Proteins in modern human teeth (enamel and dentin)

Teeth from present-day healthy people, recovered decades ago, were cut lengthwise. Half of each tooth was surface-cleaned, washed, crushed and demineralised in acid to extract the proteins left in the enamel and dentin. These teeth served as modern references for ancient teeth from an Iron Age cemetery in northwest Thailand. The reference set mixes deciduous and adult teeth.

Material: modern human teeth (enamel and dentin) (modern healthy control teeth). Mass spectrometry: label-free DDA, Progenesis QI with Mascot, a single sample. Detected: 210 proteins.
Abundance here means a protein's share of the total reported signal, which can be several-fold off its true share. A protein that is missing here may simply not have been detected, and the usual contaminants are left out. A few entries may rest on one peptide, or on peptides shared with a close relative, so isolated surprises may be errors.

| symbol | protein name | amount (%) |
| --- | --- | --- |
| COL1A1 | Collagen alpha-1(I) chain | 9.8 |
| AHSG | Alpha-2-HS-glycoprotein | 8.9 |
| COL1A2 | Collagen alpha-2(I) chain | 8.6 |
| BGN | Biglycan | 8.3 |
| F2 | Prothrombin | 6.2 |
| ALB | Albumin | 4.1 |
| SPARC | SPARC | 3.9 |
| SERPINF1 | Pigment epithelium-derived factor | 3.2 |
| COL11A2 | Collagen alpha-2(XI) chain | 3.1 |
| HBB | Hemoglobin subunit beta | 2.8 |
| HBA1 | Hemoglobin subunit alpha | 2.5 |
| MMP20 | Matrix metalloproteinase-20 | 2.2 |
| VIM | Vimentin | 1.9 |
| PENK | Proenkephalin-A | 1.6 |
| AMELX | Amelogenin, X isoform | 1.4 |
| VTN | Vitronectin | 1.2 |
| MGP | Matrix Gla protein | 1 |
| LUM | Lumican | 1 |
| OMD | Osteomodulin | 0.95 |
| H4C1 | Histone H4 | 0.87 |
| FGG | Fibrinogen gamma chain | 0.86 |
| COL6A3 | Collagen alpha-3(VI) chain | 0.86 |
| DSPP | Dentin sialophosphoprotein | 0.83 |
| APOA1 | Apolipoprotein A-I | 0.64 |
| SERPINA1 | Alpha-1-antitrypsin | 0.63 |
| THBS1 | Thrombospondin-1 | 0.57 |
| FGA | Fibrinogen alpha chain | 0.57 |
| COL3A1 | Collagen alpha-1(III) chain | 0.55 |
| LYZ | Lysozyme C | 0.53 |
| CTSG | Cathepsin G | 0.49 |
| AMBN | Ameloblastin | 0.47 |
| FGB | Fibrinogen beta chain | 0.46 |
| GAPDH | Glyceraldehyde-3-phosphate dehydrogenase | 0.44 |
| DES | Desmin | 0.43 |
| HSPG2 | Basement membrane-specific heparan sulfate proteoglycan core protein | 0.41 |
| ANXA1 | Annexin A1 | 0.39 |
| NID2 | Nidogen-2 | 0.39 |
| CKB | Creatine kinase B-type | 0.38 |
| CLU | Clusterin | 0.37 |
| POSTN | Periostin | 0.36 |
| MPO | Myeloperoxidase | 0.33 |
| KNG1 | Kininogen-1 | 0.32 |
| SERPINC1 | Antithrombin-III | 0.32 |
| A2M | Alpha-2-macroglobulin | 0.3 |
| COL6A1 | Collagen alpha-1(VI) chain | 0.3 |
| OLFML3 | Olfactomedin-like protein 3 | 0.29 |
| EVPL | Envoplakin | 0.29 |
| TF | Serotransferrin | 0.29 |
| APOA4 | Apolipoprotein A-IV | 0.27 |
| HSPA5 | 78 kDa glucose-regulated protein | 0.26 |
| LMNA | Prelamin-A/C | 0.25 |
| SLC4A1 | Band 3 anion transport protein | 0.25 |
| COL22A1 | Collagen alpha-1(XXII) chain | 0.24 |
| MMP2 | 72 kDa type IV collagenase | 0.24 |
| C3 | Complement C3 | 0.22 |
| F10 | Coagulation factor X | 0.22 |
| ACTB | Actin, cytoplasmic 1 | 0.21 |
| FN1 | Fibronectin | 0.21 |
| PCOLCE | Procollagen C-endopeptidase enhancer 1 | 0.21 |
| HSP90B1 | Endoplasmin | 0.2 |
| TGFB1 | Transforming growth factor beta-1 proprotein | 0.2 |
| C9 | Complement component C9 | 0.18 |
| CFH | Complement factor H | 0.18 |
| CLEC11A | C-type lectin domain family 11 member A | 0.18 |
| COL12A1 | Collagen alpha-1(XII) chain | 0.18 |
| SERPINA10 | Protein Z-dependent protease inhibitor | 0.17 |
| COL11A1 | Collagen alpha-1(XI) chain | 0.17 |
| SPP2 | Secreted phosphoprotein 24 | 0.16 |
| OLFML1 | Olfactomedin-like protein 1 | 0.14 |
| TPI1 | Triosephosphate isomerase | 0.14 |
| TGFBI | Transforming growth factor-beta-induced protein ig-h3 | 0.14 |
| ENO1 | Alpha-enolase | 0.13 |
| NCL | Nucleolin | 0.13 |
| ANXA2 | Annexin A2 | 0.13 |
| DEUP1 | Deuterosome assembly protein 1 | 0.12 |
| LTF | Lactotransferrin | 0.12 |
| LDHA | L-lactate dehydrogenase A chain | 0.12 |
| P4HB | Protein disulfide-isomerase | 0.12 |
| SOD3 | Extracellular superoxide dismutase [Cu-Zn] | 0.12 |
| PKM | Pyruvate kinase PKM | 0.11 |
| MSN | Moesin | 0.11 |
| CHAD | Chondroadherin | 0.11 |
| HP | Haptoglobin | 0.11 |
| COL6A2 | Collagen alpha-2(VI) chain | 0.11 |
| FLNA | Filamin-A | 0.11 |
| IGHA1 | Immunoglobulin heavy constant alpha 1 | 0.1 |
| PDIA4 | Protein disulfide-isomerase A4 | 0.1 |
| EMILIN1 | EMILIN-1 | 0.1 |
| AZU1 | Azurocidin | 0.1 |
| PRDX2 | Peroxiredoxin-2 | 0.1 |
| TNC | Tenascin | 0.098 |
| TTR | Transthyretin | 0.093 |
| MYH9 | Myosin-9 | 0.091 |
| APP | Amyloid-beta precursor protein | 0.089 |
| ATP6V1B2 | V-type proton ATPase subunit B, brain isoform | 0.084 |
| SPP1 | Osteopontin | 0.082 |
| OGN | Mimecan | 0.079 |
| TUBA1B | Tubulin alpha-1B chain | 0.076 |
| IGFBP3 | Insulin-like growth factor-binding protein 3 | 0.074 |
| CCDC80 | Coiled-coil domain-containing protein 80 | 0.073 |
| PGAM1 | Phosphoglycerate mutase 1 | 0.068 |
| H2AC7 | Histone H2A type 1-D | 0.066 |
| CFB | Complement factor B | 0.062 |
| TUBB | Tubulin beta chain | 0.06 |
| H1-2 | Histone H1.2 | 0.057 |
| PDIA6 | Protein disulfide-isomerase A6 | 0.057 |
| APCS | Serum amyloid P-component | 0.057 |
| H2BC12 | Histone H2B type 1-K | 0.055 |
| ZEB2 | Zinc finger E-box-binding homeobox 2 | 0.055 |
| ACP5 | Tartrate-resistant acid phosphatase type 5 | 0.054 |
| S100A8 | Protein S100-A8 | 0.053 |
| PDIA3 | Protein disulfide-isomerase A3 | 0.05 |
| IGHM | Immunoglobulin heavy constant mu | 0.049 |
| ATP5F1B | ATP synthase F(1) complex subunit beta, mitochondrial | 0.048 |
| IGFBP5 | Insulin-like growth factor-binding protein 5 | 0.047 |
| ATP6V1A | V-type proton ATPase catalytic subunit A | 0.047 |
| SLIT3 | Slit homolog 3 protein | 0.047 |
| LOX | Protein-lysine 6-oxidase | 0.045 |
| IGFALS | Insulin-like growth factor-binding protein complex acid labile subunit | 0.043 |
| CSTB | Cystatin-B | 0.042 |
| SERPINH1 | Serpin H1 | 0.041 |
| COL5A1 | Collagen alpha-1(V) chain | 0.041 |
| HRG | Histidine-rich glycoprotein | 0.041 |
| PPIA | Peptidyl-prolyl cis-trans isomerase A | 0.041 |
| ENAM | Enamelin | 0.04 |
| ATP6V1E1 | V-type proton ATPase subunit E 1 | 0.04 |
| CP | Ceruloplasmin | 0.039 |
| GSN | Gelsolin | 0.038 |
| WDR1 | WD repeat-containing protein 1 | 0.038 |
| HSPA8 | Heat shock cognate 71 kDa protein | 0.038 |
| AEBP1 | Adipocyte enhancer-binding protein 1 | 0.037 |
| ATP5F1A | ATP synthase F(1) complex subunit alpha, mitochondrial | 0.036 |
| MFGE8 | Lactadherin | 0.036 |
| SPON1 | Spondin-1 | 0.035 |
| NUCB1 | Nucleobindin-1 | 0.034 |
| SEMA3E | Semaphorin-3E | 0.034 |
| MAP6 | Microtubule-associated protein 6 | 0.032 |
| TPM3 | Tropomyosin alpha-3 chain | 0.032 |
| TLN1 | Talin-1 | 0.032 |
| CFL1 | Cofilin-1 | 0.03 |
| IGKV3-20 | Immunoglobulin kappa variable 3-20 | 0.029 |
| COL17A1 | Collagen alpha-1(XVII) chain | 0.028 |
| HBD | Hemoglobin subunit delta | 0.028 |
| FGFR1 | Fibroblast growth factor receptor 1 | 0.028 |
| PFN1 | Profilin-1 | 0.028 |
| ITIH1 | Inter-alpha-trypsin inhibitor heavy chain H1 | 0.027 |
| HSPB1 | Heat shock protein beta-1 | 0.027 |
| RCN3 | Reticulocalbin-3 | 0.026 |
| MYL6B | Myosin light chain 6B | 0.026 |
| ITGAV | Integrin alpha-V | 0.025 |
| HSPA2 | Heat shock-related 70 kDa protein 2 | 0.025 |
| RPL13 | Large ribosomal subunit protein eL13 | 0.024 |
| RPSA | Small ribosomal subunit protein uS2 | 0.023 |
| MMP9 | Matrix metalloproteinase-9 | 0.022 |
| ATP1A3 | Sodium/potassium-transporting ATPase subunit alpha-3 | 0.022 |
| ELANE | Neutrophil elastase | 0.021 |
| APOA2 | Apolipoprotein A-II | 0.021 |
| CKAP4 | Cytoskeleton-associated protein 4 | 0.021 |
| PPP1R12A | Protein phosphatase 1 regulatory subunit 12A | 0.02 |
| H2BC3 | Histone H2B type 1-B | 0.02 |
| KLK4 | Kallikrein-4 | 0.02 |
| CA2 | Carbonic anhydrase 2 | 0.018 |
| CALR | Calreticulin | 0.018 |
| S100A6 | Protein S100-A6 | 0.017 |
| HNRNPK | Heterogeneous nuclear ribonucleoprotein K | 0.017 |
| PGK1 | Phosphoglycerate kinase 1 | 0.016 |
| ACTN4 | Alpha-actinin-4 | 0.015 |
| RPL4 | Large ribosomal subunit protein uL4 | 0.015 |
| GDI2 | Rab GDP dissociation inhibitor beta | 0.014 |
| PPIB | Peptidyl-prolyl cis-trans isomerase B | 0.014 |
| RPL3 | Large ribosomal subunit protein uL3 | 0.014 |
| CAVIN1 | Caveolae-associated protein 1 | 0.013 |
| IGLL5 | Immunoglobulin lambda-like polypeptide 5 | 0.013 |
| PRKCSH | Glucosidase 2 subunit beta | 0.013 |
| ACTN1 | Alpha-actinin-1 | 0.012 |
| ITIH4 | Inter-alpha-trypsin inhibitor heavy chain H4 | 0.012 |
| IBSP | Integrin-binding sialoprotein | 0.011 |
| ARPC4 | Actin-related protein 2/3 complex subunit 4 | 0.011 |
| CA1 | Carbonic anhydrase 1 | 0.01 |
| HNRNPU | Heterogeneous nuclear ribonucleoprotein U | 0.01 |
| DSP | Desmoplakin | 0.0097 |
| H1-5 | Histone H1.5 | 0.0096 |
| BPI | Bactericidal permeability-increasing protein | 0.0091 |
| TMOD3 | Tropomodulin-3 | 0.0088 |
| HNRNPD | Heterogeneous nuclear ribonucleoprotein D0 | 0.0083 |
| HNRNPCL1 | Heterogeneous nuclear ribonucleoprotein C-like 1 | 0.008 |
| MIF | Macrophage migration inhibitory factor | 0.008 |
| ANXA4 | Annexin A4 | 0.008 |
| MDH2 | Malate dehydrogenase, mitochondrial | 0.0079 |
| RPL12 | Large ribosomal subunit protein uL11 | 0.0074 |
| P4HA2 | Prolyl 4-hydroxylase subunit alpha-2 | 0.0074 |
| RPS16 | Small ribosomal subunit protein uS9 | 0.0065 |
| RPL8 | Large ribosomal subunit protein uL2 | 0.0062 |
| ITGAM | Integrin alpha-M | 0.006 |
| RPL19 | Large ribosomal subunit protein eL19 | 0.006 |
| AFAP1 | Actin filament-associated protein 1 | 0.006 |
| DDX3Y | ATP-dependent RNA helicase DDX3Y | 0.0056 |
| SFN | 14-3-3 protein sigma | 0.0054 |
| OR56A1 | Olfactory receptor 56A1 | 0.0052 |
| VCAN | Versican core protein | 0.0048 |
| RPS7 | Small ribosomal subunit protein eS7 | 0.0046 |
| RPN1 | Dolichyl-diphosphooligosaccharide--protein glycosyltransferase subunit 1 | 0.0046 |
| STIP1 | Stress-induced-phosphoprotein 1 | 0.0041 |
| TAGLN2 | Transgelin-2 | 0.0037 |
| ASAH1 | Acid ceramidase | 0.0034 |
| VGF | Neurosecretory protein VGF | 0.0034 |
| RPL23 | Large ribosomal subunit protein uL14 | 0.0025 |
| PPP1R7 | Protein phosphatase 1 regulatory subunit 7 | 0.0018 |
| FKBP10 | Peptidyl-prolyl cis-trans isomerase FKBP10 | 0.0011 |
| LAMB3 | Laminin subunit beta-3 | 0.00085 |

Type I collagen, the main organic component of dentin, ranks at the top. Close behind are mineral-binding plasma proteins such as fetuin-A (AHSG) and prothrombin, and the small leucine-rich proteoglycan biglycan; the related lumican and osteomodulin rank lower. Enamel-forming proteins (amelogenin, ameloblastin, MMP20) and dentin sialophosphoprotein are present, and hemoglobin and fibrinogen probably come from blood in the pulp. Values are each protein's share of the total signal, not absolute amounts.